## Homo sapiens PIN1 (Peptidyl-prolyl cis-trans isomerase NIMA-interacting 1) (entries 1 to 296 of 888)

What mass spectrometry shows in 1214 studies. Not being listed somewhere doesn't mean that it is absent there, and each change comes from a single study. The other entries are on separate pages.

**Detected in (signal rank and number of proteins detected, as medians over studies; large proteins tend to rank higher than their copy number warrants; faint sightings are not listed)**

• stem cell-derived islets | #190 of 4700 (1 study)
• motor cortex | #160 of 3000 (1 study)
• sensorimotor cortex | #230 of 3200 (1 study)
• middle temporal gyrus | #240 of 3200 (1 study)
• cerebral cortex | #360 of 5500 (5 studies, 170 to 740)
• entorhinal cortex | #400 of 4800 (1 study)
• Flp-In 293 cells | #550 of 7700 (1 study)
• Merkel cell carcinoma xenograft tumor (Homo sapiens with Mus musculus) | #660 of 11000 (1 study)
• germinal vesicle oocytes | #500 of 6000 (1 study)
• amygdala | #280 of 1700 (1 study)
• CA1 region of hippocampus | #500 of 5300 (1 study)
• double-positive cells | #530 of 5800 (1 study)
• iPSC-derived dopaminergic neurons | #660 of 8800 (1 study)
• 2-cell embryo | #550 of 6100 (1 study)
• temporal cortex | #500 of 4800 (2 studies, 470 to 520)
• QBI-293 cells | #600 of 7000 (1 study)
• SK-N-BE(2)-C cells | #500 of 4700 (1 study)
• neurons | #560 of 5800 (1 study)
• hippocampus | #510 of 4100 (4 studies, 320 to 620)
• parietal cortex | #480 of 3700 (1 study)
• HLE-B3 cells | #540 of 4600 (1 study)
• telencephalic organoids | #630 of 5900 (1 study)
• lymphoma cell lines | #800 of 9100 (1 study)
• NCI-H929 cells | #790 of 8500 (1 study)
• neural retina | #240 of 810 (1 study)
• perirhinal cortex | #620 of 4900 (1 study)
• MDA-MB-468 cells | #710 of 6200 (4 studies, 650 to 1500)
• blastocyst | #680 of 5800 (1 study)
• UT-7 cells | #710 of 5900 (1 study)
• MDA-MB-415 cells | #590 of 4000 (1 study)
• frontal cortex | #560 of 3500 (6 studies, 360 to 1100)
• SNU-423 cells | #770 of 6600 (1 study)
• PeTa cells | #580 of 3700 (1 study)
• HEK293A cells | #630 of 4400 (1 study)
• NB4 cells | #670 of 4900 (2 studies, 540 to 800)
• 293T cells (Homo sapiens with Severe acute respiratory syndrome coronavirus 2) | #830 of 7600 (1 study)
• HEK293T cells (Homo sapiens with Severe acute respiratory syndrome coronavirus 2) | #700 of 5200 (1 study)
• temporal lobe | #600 of 3800 (1 study)
• premotor cortex | #590 of 3700 (1 study)
• brain | #670 of 4700 (5 studies, 430 to 940)
• BeWo b30 cells | #620 of 4000 (1 study)
• A1847 cells | #650 of 4400 (1 study)
• dentate gyrus | #690 of 4900 (1 study)
• SK-N-BE(2) cells | #820 of 6600 (2 studies, 410 to 1200)
• hippocampal graft (Homo sapiens with Mus musculus) | #890 of 7600 (1 study)
• Jurkat cells | #780 of 5900 (18 studies, middle half 440 to 1100)
• hESC-derived organoids | #870 of 7200 (1 study)
• differentiated neural progenitor cells | #810 of 5900 (1 study)
• pericytes (Homo sapiens with Severe acute respiratory syndrome coronavirus 2) | #860 of 6500 (1 study)
• WaGa cells (Homo sapiens with Merkel cell polyomavirus) | #700 of 4200 (1 study)
• substantia nigra | #620 of 3200 (4 studies, 490 to 770)
• red blood cells | #240 of 470 (2 studies, 220 to 260)
• occipital cortex | #680 of 3800 (1 study)
• HMEC-1 cells | #640 of 3300 (1 study)
• melanoma tumor | #580 of 2700 (1 study)
• glioblastoma tumor | #630 of 3100 (1 study)
• cerebellum | #690 of 3700 (5 studies, 550 to 1400)
• NLF cells | #690 of 3600 (1 study)
• iPSC-derived astrocytes (Homo sapiens with JC polyomavirus) | #1000 of 7600 (1 study)
• OPM-2 cells | #1000 of 8100 (1 study)
• HK-2 cells | #790 of 4600 (2 studies, 710 to 870)
• leukemic stem/progenitor cells | #1000 of 7800 (1 study)
• HMy2.C1R cells | #1000 of 7700 (1 study)
• hTERT RPE-1 cells | #1000 of 7100 (3 studies, 520 to 1300)
• mobilized peripheral blood CD34+ cells | #1100 of 8300 (1 study)
• Ewing sarcoma cells | #1000 of 7300 (1 study)
• pluripotent stem cell-derived neurons | #770 of 4100 (1 study)
• CD4+ T cells | #1100 of 7700 (3 studies, 1000 to 4100)
• VL-17A cells | #950 of 6100 (1 study)
• HEK293 cells | #930 of 5700 (50 studies, middle half 780 to 1100)
• PANC-1 and stellate cell co-culture | #580 of 2200 (1 study)
• pericytes (Homo sapiens with Human immunodeficiency virus 1 with Severe acute respiratory syndrome coronavirus 2) | #1000 of 6500 (1 study)
• cerebral organoids | #960 of 6100 (7 studies, 690 to 1800)
• MM.1S cells | #950 of 5600 (8 studies, middle half 820 to 1400)
• OVCAR-8 cells | #820 of 4100 (2 studies, 670 to 960)
• MD55A3 cells | #1100 of 7700 (1 study)
• HEK293T cells | #930 of 5300 (46 studies, middle half 630 to 1400)
• T-REx-293 cells | #1100 of 7100 (2 studies, 590 to 1600)
• luminal progenitor cells | #1000 of 5800 (1 study)
• U1 cells (Homo sapiens with Human immunodeficiency virus 1) | #1100 of 6400 (1 study)
• iPSC-derived podocytes | #770 of 3400 (1 study)
• NCI-H660 cells | #1300 of 9500 (1 study)
• OVSAHO cells | #940 of 5000 (1 study)
• HEK293 Flp-In cells | #1200 of 8400 (1 study)
• AC16 cells (Homo sapiens with Severe acute respiratory syndrome coronavirus 2) | #880 of 4400 (1 study)
• MV4-11 cells | #1100 of 6300 (6 studies, 590 to 1400)
• Huh7 xenograft tumor (Homo sapiens with Mus musculus) | #890 of 4400 (1 study)
• diffuse intrinsic pontine glioma cells | #680 of 2600 (1 study)
• prostate cancer cells | #1000 of 5800 (2 studies, 810 to 1200)
• IGROV1 cells | #970 of 5200 (1 study)
• CaOV3 cells | #960 of 5000 (1 study)
• OV81.2 cells | #1200 of 7200 (1 study)
• iPSC-derived neurons | #1100 of 6800 (6 studies, 760 to 1200)
• 293T cells | #1000 of 5400 (2 studies, 820 to 1200)
• PC-3 cells | #1100 of 6600 (8 studies, middle half 840 to 1300)
• HEK293T cells (Homo sapiens with Human immunodeficiency virus 1) | #410 of 890 (1 study)
• chorionic villus | #360 of 680 (1 study)
• white matter | #710 of 2600 (5 studies, 480 to 1100)
• SH-SY5Y cells | #1200 of 7500 (13 studies, middle half 990 to 1700)
• dorsolateral prefrontal cortex | #760 of 2800 (1 study)
• type 1 skeletal muscle fibers | #620 of 1900 (1 study)
• NBL-S cells | #900 of 3900 (1 study)
• skin organoid epidermis | #1200 of 7100 (1 study)
• AMO-1 cells | #910 of 3900 (2 studies, 790 to 1000)
• aortic smooth muscle cells | #1100 of 5300 (1 study)
• MO3.13 cells | #740 of 2600 (2 studies, 410 to 1100)
• teratoma | #860 of 3400 (1 study)
• LX-2 cells | #1300 of 7300 (2 studies, 1000 to 1500)
• 22Rv1 cells | #1100 of 5100 (9 studies, middle half 920 to 1500)
• BE(2)-C cells | #1100 of 5400 (2 studies, 600 to 1600)
• HEL cells | #1100 of 5500 (1 study)
• Hep3B2.1-7 cells | #1200 of 6600 (1 study)
• BT40 cells | #1000 of 4600 (1 study)
• iPSC-derived myoblasts | #1100 of 5700 (1 study)
• IMR-90 cells | #1300 of 7500 (1 study)
• neural progenitor cells | #950 of 4000 (6 studies, 720 to 1800)
• HEL92.1.7 cells | #1200 of 5800 (1 study)
• RC-K8 cells | #1400 of 7800 (1 study)
• TT cells | #1400 of 8100 (1 study)
• JeKo-1 cells | #1100 of 5500 (1 study)
• iPSC-derived cardiomyocytes | #1200 of 6100 (6 studies, 870 to 2000)
• prostate cancer organoids | #1300 of 7100 (1 study)
• myotubes | #920 of 3500 (2 studies, 850 to 980)
• Ramos cells | #1100 of 4500 (5 studies, 850 to 1300)
• BLM cells | #1400 of 7700 (1 study)
• glioblastoma cells | #1100 of 5000 (6 studies, 920 to 3200)
• brainstem | #1000 of 4000 (1 study)
• brain organoids (Homo sapiens with Oropouche virus) | #1100 of 5200 (1 study)
• HAP1 cells | #1300 of 7000 (12 studies, middle half 940 to 1500)
• CD4+CCR6+ T cells | #1100 of 5000 (1 study)
• IMR-32 cells | #900 of 3200 (1 study)
• Expi293F cells | #940 of 3400 (1 study)
• type 2 skeletal muscle fibers | #700 of 1900 (1 study)
• aortic endothelial cells | #1500 of 8600 (1 study)
• MOLM-13 cells | #1100 of 4800 (4 studies, 490 to 1500)
• oocytes | #710 of 1900 (1 study)
• RPE1 cells | #1000 of 3800 (4 studies, 890 to 1900)
• subcutaneous adipose tissue | #980 of 3600 (2 studies, 830 to 1100)
• Purkinje cells | #950 of 3400 (1 study)
• retinal pigment epithelium | #1400 of 7100 (1 study)
• microglia | #1400 of 7200 (1 study)
• CD4+ CAR-T cells | #1200 of 5100 (1 study)
• induced neurons | #1300 of 5900 (5 studies, 400 to 1900)
• COR-L24 cells | #1500 of 8500 (1 study)
• SK-N-BE(2) cells (Homo sapiens with Human alphaherpesvirus 3) | #1200 of 5600 (1 study)
• KG-1a cells | #1300 of 6000 (1 study)
• pancreatic cancer cell lines | #980 of 3500 (1 study)
• iPSC-derived midbrain dopaminergic neurons | #1400 of 6800 (2 studies, 1000 to 1700)
• hepatic progenitor cells | #970 of 3400 (1 study)
• kidney endothelial cells | #1500 of 8500 (1 study)
• JJN-3 cells | #1500 of 8400 (1 study)
• ChiPS4 cells | #1000 of 3900 (1 study)
• SK-OV-3 cells | #1100 of 4400 (4 studies, 800 to 1300)
• KM12L4a cells | #1300 of 5600 (1 study)
• K562 cells | #1300 of 6100 (21 studies, middle half 1200 to 2300)
• SW620 cells | #1400 of 6500 (5 studies, 1000 to 2400)
• SaOS-2 cells | #1300 of 5400 (2 studies, 1100 to 1400)
• olfactory bulb | #890 of 2700 (1 study)
• pericytes | #1400 of 6500 (1 study)
• left ventricle | #1200 of 5000 (5 studies, 1100 to 1600)
• NCI-H1975 cells | #1300 of 5500 (2 studies, 800 to 1700)
• EOL-1 cells | #1300 of 5900 (1 study)
• ES-2 cells | #1200 of 4800 (1 study)
• H9 embryonic stem cells | #1200 of 4600 (1 study)
• Panc-1 cells | #1300 of 5900 (7 studies, 590 to 2900)
• HUVEC-CS cells | #1300 of 5900 (1 study)
• mesenchymal stem cells | #1400 of 6800 (3 studies, 1000 to 4200)
• U251 cells | #1300 of 5400 (3 studies, 1100 to 1500)
• lung endothelial cells | #1600 of 8500 (1 study)
• mammary xenograft tumor (Homo sapiens with Mus musculus) | #1600 of 8100 (1 study)
• AC16 cells | #1400 of 6500 (2 studies, 1100 to 1700)
• SW480 and SW620 cells | #1100 of 3700 (1 study)
• infrarenal aorta | #840 of 2300 (1 study)
• endothelial colony forming cells | #1600 of 8300 (1 study)
• LUHMES cells | #1200 of 4700 (2 studies, 590 to 1800)
• ML-2 cells | #1300 of 5800 (1 study)
• SU-DIPGXIII cells | #890 of 2600 (1 study)
• right atrium | #1300 of 5200 (2 studies)
• brain endothelial cells | #1600 of 8500 (1 study)
• RPMI-8226 cells | #1200 of 4900 (3 studies, 690 to 1300)
• HL-60 cells | #1200 of 4600 (6 studies, 890 to 3000)
• iPSC-derived astrocytes | #1500 of 6900 (2 studies, 1100 to 1800)
• LP-1 cells | #1600 of 8100 (1 study)
• dental pulp stem cells | #1200 of 4400 (1 study)
• LGG275 astrocytoma cells | #1300 of 5300 (1 study)
• hematopoietic stem cells | #1000 of 3500 (1 study)
• prostate | #1200 of 4700 (2 studies, 1200 to 1300)
• MelJuSo cells | #1300 of 5000 (2 studies, 890 to 1600)
• oral squamous cell carcinoma | #1200 of 4600 (1 study)
• epidermis of skin equivalent | #1100 of 3700 (1 study)
• iPSC-derived cortical neurons | #1300 of 5500 (2 studies, 1100 to 1500)
• adipocytes | #1100 of 3700 (2 studies, 980 to 1200)
• SNU-387 cells | #1400 of 6300 (2 studies, 970 to 1900)
• epidermal keratinocytes | #970 of 2900 (3 studies, 690 to 1700)
• CD34+ hematopoietic stem/progenitor cells | #1500 of 7000 (1 study)
• Mono-Mac-6 cells | #1400 of 6000 (1 study)
• frontal lobe | #980 of 3000 (1 study)
• colon organoids | #1600 of 7500 (1 study)
• SET-2 cells | #1400 of 5900 (1 study)
• iPSC-derived cardiomyocyte differentiation culture | #1200 of 4400 (1 study)
• Huh-7 Lunet cells | #950 of 2700 (1 study)
• kidney tubules | #1300 of 5000 (1 study)
• CD8+ CAR-T cells | #1500 of 6400 (1 study)
• iPSC-derived neuronal cells | #1600 of 7600 (1 study)
• anterior lens capsule | #1400 of 5500 (1 study)
• paraganglioma | #1100 of 3500 (1 study)
• A549-ACE2 cells (Homo sapiens with Severe acute respiratory syndrome coronavirus 2) | #1400 of 5700 (3 studies, 940 to 2500)
• left atrium | #1300 of 5300 (1 study)
• cardiac endothelial cells | #1700 of 8400 (1 study)
• KM12C cells | #1500 of 6800 (1 study)
• RS4;11 cells | #1400 of 5800 (1 study)
• LS180 cells | #1900 of 11000 (1 study)
• RD cells | #1600 of 7700 (2 studies, 970 to 2300)
• LNCaP cells | #1500 of 6100 (6 studies, 1100 to 1800)
• femoral artery | #1100 of 3600 (1 study)
• HUVEC | #1500 of 6500 (5 studies, 1400 to 1800)
• OCI-AML5 cells | #1400 of 5900 (1 study)
• KURAMOCHI cells | #1300 of 5100 (1 study)
• Huh7 cells | #1600 of 7400 (9 studies, middle half 1100 to 2600)
• colon cancer cells | #1500 of 6100 (1 study)
• BJ fibroblasts | #950 of 2500 (1 study)
• cardiac organoids | #1400 of 5200 (2 studies, 1200 to 1600)
• umbilical vein endothelial cells | #1400 of 5400 (5 studies, 1000 to 1800)
• PL-21 cells | #1500 of 5700 (1 study)
• pancreatic islets | #1300 of 4700 (3 studies, 1200 to 2000)
• memory T cells | #1400 of 5500 (1 study)
• KM12SM cells | #1600 of 6700 (1 study)
• mammary epithelial and breast cancer cell lines | #1300 of 4300 (1 study)
• DLD-1 cells | #1300 of 4600 (7 studies, 1100 to 1800)
• liver endothelial cells | #1800 of 8400 (1 study)
• NIH:OVCAR-3 cells | #1400 of 4900 (1 study)
• iPSC-derived endothelial cells | #1600 of 6700 (1 study)
• urinary bladder | #1300 of 4600 (1 study)
• blood outgrowth endothelial cells | #1800 of 8300 (1 study)
• bone marrow reticulocytes | #820 of 1700 (1 study)
• U937 cells | #1400 of 5400 (6 studies, 780 to 2000)
• meninges | #1000 of 2800 (2 studies, 870 to 1200)
• SNU-C5 cells (Homo sapiens with Escherichia coli) | #1900 of 9100 (1 study)
• skeletal muscle fibers | #940 of 2300 (4 studies, 500 to 1200)
• A549-ACE2 cells (Homo sapiens with Severe acute respiratory syndrome-related coronavirus) | #1500 of 5700 (1 study)
• MM6 cells | #1500 of 5900 (1 study)
• SKM-1 cells | #1500 of 6000 (1 study)
• limbal epithelial stem cells | #1300 of 4100 (1 study)
• SK-N-SH cells (Homo sapiens with Severe acute respiratory syndrome coronavirus 2) | #1400 of 4600 (1 study)
• kidney organoids | #1200 of 3800 (2 studies, 1000 to 1500)
• HCC1937 cells | #1300 of 4100 (1 study)
• medulloblastoma | #1800 of 7700 (2 studies, 1500 to 2000)
• MKL-1 cells (Homo sapiens with Merkel cell polyomavirus) | #1300 of 3900 (1 study)
• Ishikawa cells | #1500 of 5400 (2 studies, 1200 to 1800)
• neural stem cells | #1800 of 8400 (2 studies, 1300 to 2400)
• medulla oblongata | #1100 of 2900 (1 study)
• differentiated SH-SY5Y cells | #740 of 1300 (1 study)
• iPSC-derived neural cells | #1800 of 8300 (1 study)
• peripheral blood leukocytes | #1300 of 4100 (1 study)
• mature monocyte-derived dendritic cells (Homo sapiens with human herpesvirus 1) | #1200 of 3800 (1 study)
• HGEK-16 gingival keratinocytes (Homo sapiens with Aggregatibacter actinomycetemcomitans) | #1200 of 3300 (1 study)
• GAMG cells | #1700 of 7000 (2 studies, 1500 to 1800)
• U-87 MG cells | #1700 of 7400 (3 studies, 1500 to 3900)
• skin | #1200 of 3600 (6 studies, 830 to 1500)
• spleen | #1200 of 3200 (1 study)
• cardiac microtissues | #1100 of 2800 (1 study)
• OMM2.5 cells | #1200 of 3400 (1 study)
• A2780 cells | #1800 of 7300 (3 studies, 1100 to 2500)
• lung airway cells | #800 of 1500 (1 study)
• SW480 cells | #1700 of 6900 (7 studies, 860 to 3700)
• brainstem organoids | #1100 of 3000 (1 study)
• NCI-H2030 cells | #1600 of 5600 (2 studies, 1000 to 2100)
• SW48 cells | #1200 of 3400 (1 study)
• menstrual blood-derived mesenchymal stem cells | #740 of 1300 (1 study)
• HBEC3-KT cells | #1400 of 4600 (1 study)
• blood | #1200 of 3400 (1 study)
• GP2d cells | #1600 of 6200 (1 study)
• A549-ACE2 cells | #1600 of 5700 (3 studies, 900 to 2500)
• bronchial epithelial cells (Homo sapiens with Severe acute respiratory syndrome coronavirus 2) | #1500 of 5400 (1 study)
• NCI-H1650 cells | #1200 of 3300 (1 study)
• SupT1 cells | #1000 of 2300 (1 study)
• SKOV3-IP1 cells | #1700 of 6300 (1 study)
• midbrain organoids | #1700 of 6300 (1 study)
• macrophages | #1300 of 3900 (1 study)
• OECM-1 cells | #1700 of 6700 (1 study)
• pancreas | #1700 of 6200 (3 studies, 750 to 2600)
• MDA-MB-231 cells | #1400 of 4500 (35 studies, middle half 1100 to 2200)
• rectal cancer | #1300 of 4000 (1 study)
• AML cells | #1600 of 5800 (4 studies, 1000 to 2300)
• induced pluripotent stem cells | #1800 of 7300 (17 studies, middle half 1500 to 2300)
• EA.hy926 cells | #1900 of 7900 (2 studies, 1600 to 2100)
• renal proximal tubular epithelial cells (Homo sapiens with BK polyomavirus) | #1800 of 7500 (1 study)
• THP-1 cells | #1500 of 5100 (15 studies, middle half 1400 to 1900)
• MRC-5 cells | #1500 of 4700 (2 studies, 980 to 1900)
• cardiac fibroblasts | #1200 of 3200 (2 studies, 1200 to 1300)
• NCH82 cells | #1100 of 2600 (1 study)
• renal proximal tubular epithelial cells | #1900 of 7500 (1 study)
• imBMEP-A cells | #1300 of 3500 (1 study)
• HT-1080 cells | #1500 of 5000 (5 studies, 730 to 3200)
• tonsil | #1500 of 5000 (1 study)
• MUTZ-3 cells | #1400 of 4200 (1 study)